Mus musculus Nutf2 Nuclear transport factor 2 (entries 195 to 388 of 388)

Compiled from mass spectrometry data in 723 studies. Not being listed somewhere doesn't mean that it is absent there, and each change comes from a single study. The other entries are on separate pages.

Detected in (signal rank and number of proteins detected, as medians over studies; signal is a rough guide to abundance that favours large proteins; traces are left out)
nucleus accumbens: rank 850 of 1900 (3 studies, 730 to 1000)
bone marrow-derived macrophages: rank 1200 of 3600 (13 studies, middle half 810 to 1800)
splenic CD4+ T cells: rank 820 of 1700 (1 study)
cochlea: rank 720 of 1300 (1 study)
peritoneal exudate cells: rank 1400 of 4700 (1 study)
MIN6 cells: rank 1500 of 5600 (2 studies, 1200 to 1800)
primary neurons: rank 1900 of 9200 (1 study)
kidney medullary cells: rank 1300 of 4200 (1 study)
bone marrow-derived dendritic cells (Mus musculus with Murine coronavirus): rank 1000 of 2600 (1 study)
back skin: rank 1200 of 3600 (1 study)
cultured microglia: rank 1700 of 7000 (1 study)
adipose tissue: rank 1700 of 6500 (1 study)
monocytic MDSCs: rank 890 of 1900 (1 study)
ascites: rank 800 of 1500 (2 studies, 530 to 1100)
skin: rank 1100 of 2600 (4 studies, 810 to 1700)
lung fibroblasts: rank 1800 of 7100 (1 study)
embryo head: rank 1800 of 7400 (1 study)
lung tumor: rank 1500 of 5000 (2 studies, 1400 to 1600)
medial forebrain bundle: rank 820 of 1500 (1 study)
activated T cells: rank 1000 of 2300 (1 study)
cecum: rank 1400 of 4200 (1 study)
T-cell blasts: rank 1400 of 4100 (1 study)
CT26 cells: rank 1000 of 2100 (1 study)
bone marrow neutrophils: rank 1300 of 3700 (2 studies, 930 to 1800)
muscle satellite cells: rank 1200 of 2700 (1 study)
fibroblasts: rank 1800 of 6400 (2 studies, 1100 to 2400)
nucleus pulposus: rank 1500 of 4300 (1 study)
ventral tegmental area: rank 1300 of 3200 (1 study)
skin fibroblasts: rank 1700 of 5400 (1 study)
thoracic aorta: rank 2100 of 7900 (1 study)
forebrain: rank 1600 of 4700 (2 studies, 1200 to 2000)
kidney: rank 1700 of 5200 (16 studies, middle half 1300 to 2300)
bone marrow monocytes: rank 1500 of 4100 (1 study)
suprachiasmatic nucleus: rank 930 of 1500 (1 study)
diaphragm: rank 1900 of 6100 (1 study)
glomerulus: rank 1600 of 4200 (3 studies, 700 to 2400)
visceral adipose tissue: rank 2000 of 6300 (2 studies, 1800 to 2200)
cortical neurons (Mus musculus with West Nile virus): rank 1700 of 4800 (1 study)
Y1 cells: rank 1500 of 3400 (1 study)
EpH4 cells: rank 1100 of 1800 (1 study)
bone marrow-derived dendritic cells: rank 1400 of 2900 (2 studies, 1200 to 1500)
kidney tubules: rank 2000 of 6100 (2 studies, 1800 to 2100)
pancreatic cancer organoids: rank 1800 of 5100 (1 study)
kidney cortex: rank 1000 of 1700 (1 study)
thalamus: rank 1800 of 5200 (2 studies, 1000 to 2700)
brown adipose tissue: rank 1800 of 5000 (8 studies, middle half 1100 to 2000)
small intestine epithelium: rank 1700 of 4200 (2 studies, 1600 to 1900)
muscle: rank 1600 of 3500 (2 studies, 1100 to 2100)
LLC cells: rank 2000 of 5500 (1 study)
reticulocytes: rank 1200 of 2000 (1 study)
dentate gyrus: rank 1700 of 3800 (2 studies, 460 to 3000)
liver: rank 2000 of 5100 (65 studies, middle half 1500 to 2600)
motor cortex: rank 1300 of 2100 (1 study)
prefrontal cortex: rank 2200 of 5600 (4 studies, 1500 to 2900)
distal colon: rank 2200 of 6000 (1 study)
tenocytes: rank 2300 of 6200 (1 study)
intestinal epithelial cells: rank 2500 of 7300 (1 study)
B16 cells: rank 2200 of 5600 (1 study)
osteoclasts: rank 1700 of 3400 (1 study)
proximal colon: rank 2300 of 5900 (1 study)
cancer-associated fibroblasts: rank 2200 of 5500 (1 study)
liver-recruited macrophages: rank 2000 of 4600 (1 study)
immortalized macrophages: rank 1800 of 3400 (2 studies, 780 to 2800)
ileum: rank 2400 of 6100 (1 study)
Th17 cells: rank 2100 of 4600 (2 studies, 880 to 3300)
circle of Willis: rank 2000 of 4000 (1 study)
Pfa1 embryonic fibroblasts: rank 1700 of 2800 (1 study)
Purkinje cells: rank 1700 of 2600 (1 study)
lymph node T cells: rank 2800 of 7000 (1 study)
spinal cord neural stem cells: rank 2400 of 5400 (1 study)
Th2 cells: rank 2800 of 7200 (2 studies, 1300 to 4400)
lymph node fibroblastic reticular cells: rank 1900 of 2800 (1 study)
liver sinusoidal endothelial cells: rank 2900 of 6500 (1 study)
intestinal crypts: rank 2400 of 4100 (1 study)
cortical astrocytes: rank 2300 of 3900 (2 studies, 590 to 4100)
glomeruli: rank 3800 of 9700 (1 study)
kidney glomerulus: rank 3600 of 8800 (1 study)
glomerular endothelial cells: rank 2400 of 4000 (1 study)
colon epithelial cells: rank 3000 of 5800 (4 studies, 770 to 4700)
B cells: rank 3200 of 6800 (2 studies, 1800 to 4700)
NSC-34 cells: rank 3100 of 6300 (1 study)
lung neutrophils: rank 2600 of 4200 (1 study)
hepatocytes: rank 3300 of 6600 (3 studies, 1300 to 4900)
primary hepatocytes: rank 3000 of 4900 (2 studies, 2500 to 3500)
CLU177 cells: rank 2700 of 4100 (1 study)
spleen B cells: rank 3200 of 5300 (1 study)
cultured hippocampal neurons: rank 3000 of 4400 (1 study)
naive CD8+ T cells: rank 3000 of 4300 (1 study)
blood myeloid cells: rank 4100 of 6000 (1 study)
N9 microglia: rank 4400 of 6300 (1 study)

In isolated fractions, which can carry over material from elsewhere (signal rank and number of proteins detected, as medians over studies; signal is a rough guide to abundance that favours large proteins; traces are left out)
brain microvessels, microvascular fragments: rank 370 of 9100 (1 study)
mesothelial cells, cytosol: rank 260 of 4200 (1 study)
hepatic stellate cells, cytosol: rank 230 of 3100 (1 study)
cortical neuron neurites, neurites: rank 290 of 4500 (1 study)
small intestinal epithelial cells, cytosol: rank 370 of 4900 (1 study)
stem cells, chromatin: rank 360 of 4300 (1 study)
embryonic stem cells, nucleus: rank 400 of 4200 (1 study)
embryonic fibroblasts, culture medium: rank 320 of 2300 (2 studies, 54 to 580)
cortical neuron soma, soma: rank 530 of 5800 (1 study)
bone marrow, cytoplasm: rank 600 of 7300 (1 study)
bone marrow neutrophils, neutrophil extracellular traps (Mus musculus with SFTS virus): rank 460 of 4200 (1 study)
cerebral cortex, cytosol: rank 660 of 8200 (1 study)
Neuro-2a cells, soluble fraction: rank 290 of 1300 (1 study)
skeletal muscle, soluble fraction: rank 460 of 3100 (1 study)
cancer-associated fibroblasts, culture medium: rank 510 of 3400 (1 study)
C2C12 cells, cytoplasm: rank 760 of 6900 (1 study)
embryonic stem cells, cytosol: rank 530 of 3300 (1 study)
brain endothelial cells, culture medium: rank 420 of 2000 (1 study)
hippocampus, cytosol: rank 830 of 7800 (1 study)
gonadal white adipocytes, culture medium: rank 780 of 6900 (1 study)
cortical cultures, culture medium (Mus musculus with Human alphaherpesvirus 1): rank 480 of 2600 (1 study)
9091 pancreatic cancer cells, culture medium: rank 570 of 2700 (1 study)
cortical cultures, culture medium: rank 560 of 2500 (1 study)
dental epithelium, nucleus: rank 530 of 2000 (1 study)
astrocytes, culture medium: rank 820 of 3400 (1 study)
lung, nuclear extract: rank 1200 of 7400 (1 study)
kidney, nuclear extract: rank 1300 of 7200 (1 study)
primary myoblasts, cytoplasm: rank 1100 of 3800 (1 study)
cerebral cortex, synaptoneurosomes: rank 1700 of 8600 (1 study)
bone marrow neutrophils, neutrophil extracellular traps: rank 1300 of 4600 (1 study)
inferior colliculus, synaptosome-enriched P2 fraction: rank 1300 of 4700 (1 study)
embryonic stem cells, chromatin: rank 1700 of 7900 (1 study)
hippocampus, synaptosomes: rank 1600 of 6600 (2 studies, 980 to 2100)
cerebral cortex, synaptosomes: rank 1800 of 8100 (1 study)
C2C12 cells, nucleus: rank 1600 of 5800 (1 study)
brain endothelial cells, extracellular vesicles: rank 1500 of 4900 (1 study)
striatum, synaptosomes: rank 2200 of 7800 (1 study)

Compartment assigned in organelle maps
cytosol: E14TG2a cells
cytoplasm: liver

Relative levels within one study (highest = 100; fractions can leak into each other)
left ventricle 100, right ventricle 76, right atrium 54, left atrium 48
thymus 100, spleen 58, lung 35
morula 100, 4-cell embryo 99, late 1-cell embryo 98, 8-cell embryo 86, down to blastocyst 36
microglia 100, BV-2 cells 60, cultured microglia 12
sciatic nerve 100, dorsal spinal cord 63, dorsal root ganglion 33, paw skin 25
fractions of neural stem cells: cytosol 100, whole 48, nucleus 11
fractions of 4T1 cells: motile vesicles 100, small extracellular vesicles 67, large extracellular vesicles 65, blebbisomes 50, down to 2800 g pellet 42

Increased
trametinib plus nintedanib (3 days) vs untreated [secreted proteins in concentrated culture supernatant of mouse 9091 pancreatic cancer cells]: 1.7x (n=3)
high-fat diet vs normal chow diet [interscapular brown adipose tissue of mice]: 1.4x (n=4)
Klhl13 and Dusp9 heterozygous deletion vs XX wild type [female 1.8 XX mouse embryonic stem cells]: 1.8x (n=6)
heterozygous Chchd10 mutant knock-in vs wild type [heart tissue of mice]: 1.3x (n=4)
Pam3CSK4 (100 ng/mL, 6 h) vs untreated [immortalized bone-marrow-derived macrophages from mice]: 1.7x (n=3)
Pam3CSK4 priming then transfected Kdo2-lipid A vs untreated [immortalized bone-marrow-derived macrophages from mice]: 1.6x (n=3)
Pam3CSK4 priming then transfected lipid IVa vs untreated [immortalized bone-marrow-derived macrophages from mice]: 1.5x (n=3)
high-fat diet-induced obesity vs chow-fed control [inguinal white adipose tissue of adult male C57BL/6J mice]: 1.8x (n=5)
unilateral ureteral obstruction vs sham operation [kidney of adult mice]: 1.6x (n=5)
hepatocyte-specific Atg7 knockout vs control [cytoplasmic fraction of livers from 3-month-old C57BL/6 mice]: 1.7x
IL-4 and IL-33 vs untreated [cultured primary mouse mast cells]: 1.8x (n=4)
IgE, IL-4 and IL-33 vs untreated [cultured primary mouse mast cells]: 2x (n=4)
Ndufs4 knockout vs non-targeting control [allograft tumors of mouse melanoma cells grown in C57BL/6 mice]: 1.5x (n=4)
Erk1 R84H vs wild-type Erk1, day 3 [NIH3T3 mouse fibroblast stable clones expressing human Erk1]: 1.6x (n=3)
smooth muscle-specific LRP1 knockout vs wild type [superior mesenteric artery of 14-week-old mice]: quantified only in LRP1 knockout (n=4)

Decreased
LPS + IL-4 stimulation vs naive [primary B cells from mouse lymph nodes, activated in culture]: 2x (n=3)
LPS and IL-4 (24 h) vs naive [CD19+ B cells sorted from lymph nodes of adult C57BL/6 mice]: 2.8x (n=3)
anti-CD40 (40 h) vs naive [B cells purified from lymph nodes of adult C57BL/6 mice]: 1.6x (n=3)
FOXK1 overexpression vs empty vector, both activated with CD3/CD28 for 48 h [primary CD4+ T cells from mice transduced with a Foxk1 vector vs primary CD4+ T cells from mice transduced with an empty vector]: 1.5x (n=4)
CYLD-deficient vs wild-type, day 3 of reprogramming [mouse embryonic fibroblasts and early iPSC colonies during reprogramming with Yamanaka factors]: 1.6x (n=3)
2iL to serum/LIF for 1 day vs 2iL [mouse E14Tg2a embryonic stem cells]: 1.7x (n=3)
2iL to serum/LIF for 3 days vs 2iL [mouse E14Tg2a embryonic stem cells]: 1.8x (n=3)
dTAG-V1 (24 h) vs DMSO [ZFP143-FKBP knock-in E14 mouse embryonic stem cells]: 1.8x (n=4)
CMTR1 conditional knockout (Emx1-Cre) vs wild type [hippocampus of 10-week-old male mice]: 1.4x (n=4)
wild-type Citrobacter rodentium infection vs uninfected [intestinal epithelial cells isolated from the colon of mice]: 2.1x (n=2)
hepatocyte Tsc1 knockout vs wild type [livers of adult female mice after 24 h fasting]: 1.3x (n=4)
osmotic stress (sucrose 450 mosm/L, 24 h) vs control medium, both mock transfected [mouse embryonic fibroblast (MEF) cells]: 2.6x (n=5)
osmotic stress (sucrose 450 mosm/L, 24 h) vs control medium, both Bpgm knockdown [mouse embryonic fibroblast (MEF) cells]: 2.3x (n=5)
Ube2h conditional knockout (Vav1-Cre) vs wild type [sorted blood reticulocytes of mice]: 1.3x (n=3)
skin incision vs sham [skin of mice]: 1.6x (n=3)
zygotene vs leptotene spermatocytes [sorted male germ cells from mouse testis]: 2.3x (n=3)
activated (CD11a-positive) vs control (CD11a-negative) CD4+ T cells, in wild-type mice [flow-sorted splenic CD4+ T cells from Plasmodium chabaudi-infected mice at day 6 of infection]: 1.7x (n=3)
activated (CD11a-positive) vs control (CD11a-negative) CD4+ T cells, in P2rx7 knockout mice [flow-sorted splenic CD4+ T cells from Plasmodium chabaudi-infected mice at day 6 of infection]: 1.6x (n=3)

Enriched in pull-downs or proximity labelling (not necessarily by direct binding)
10 µM sterculic acid vs vehicle, both after 100 ng/mL LPS for 24 h [streptavidin pull-downs of biotin-tetrazine clicked proteins from mouse DC2.4 dendritic cells]: 2x (n=3)
LysoTag lysosome IP vs mock IP, wild-type VPS35 [anti-HA pull-downs from immortalized mouse embryonic fibroblasts]: quantified only in WT lysosome IP (n=6)
LysoTag lysosome IP vs mock IP, VPS35 D620N [anti-HA pull-downs from immortalized mouse embryonic fibroblasts]: quantified only in D620N lysosome IP (n=6)
TurboID pull-down vs general negative control [TurboID streptavidin pull-downs from mouse embryonic fibroblast cells]: 4.1x (n=5)
TMEM192-3xHA anti-HA LysoIP vs untagged background, cells without human APOE [anti-HA lysosome immunoprecipitates from mouse Neuro-2a neuroblastoma cells]: 32x (n=3)
TMEM192-3xHA anti-HA LysoIP vs untagged background, cells expressing human APOE3 [anti-HA lysosome immunoprecipitates from mouse Neuro-2a neuroblastoma cells]: 35x (n=3)
TMEM192-3xHA anti-HA LysoIP vs untagged background, cells expressing human APOE4 [anti-HA lysosome immunoprecipitates from mouse Neuro-2a neuroblastoma cells]: 23x (n=3)

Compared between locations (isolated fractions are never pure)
MoVes vs small EVs [extracellular vesicles from mouse 4T1 breast cancer cells]: 1.7x higher (n=3)
brain capillary fraction vs whole brain lysate [Mus musculus]: 5.1x lower (n=4)
dorsal spinal cord vs dorsal root ganglia [Mus musculus]: 1.9x higher (n=6)
kidney vs brain [Mus musculus]: 1.5x lower (n=2)
kidney vs liver, ZT4 [Mus musculus nuclear extract]: 6.4x higher (n=3)
kidney vs liver, ZT7 [Mus musculus nuclear extract]: 6.3x higher (n=3)
left atrium vs left ventricle [heart tissue of mice]: 2.1x lower (n=3)
liver vs kidney [Mus musculus]: 1.4x higher (n=4)
liver vs brain [Mus musculus]: 1.5x lower (n=2)
lung vs liver, ZT7 [Mus musculus nuclear extract]: 11x higher (n=3)
lung vs liver, ZT10 [Mus musculus nuclear extract]: 3.1x higher (n=3)
nucleus vs whole cell input [mouse neural stem cells]: 4.3x lower (n=4)
nucleus vs cytosol [mouse neural stem cells]: 9.1x lower (n=4)
preCFU-E vs preMegE, both wild type [Mus musculus]: 1.5x lower (n=3)
epithelial cell-enriched fraction vs whole jejunum tissue [Mus musculus]: 1.9x lower (n=9)
TIS vs parental cell lysate [Mus musculus T-cell blasts]: 1.9x lower (n=3)
TIS vs parental cell lysate [Mus musculus T-cell blasts]: 2.2x lower (n=3)

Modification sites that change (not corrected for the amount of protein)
S79 phosphorylation (P61971): dexamethasone vs untreated, both insulin-stimulated [mouse 3T3-L1 adipocytes differentiated in culture]: 3.9x lower (n=4)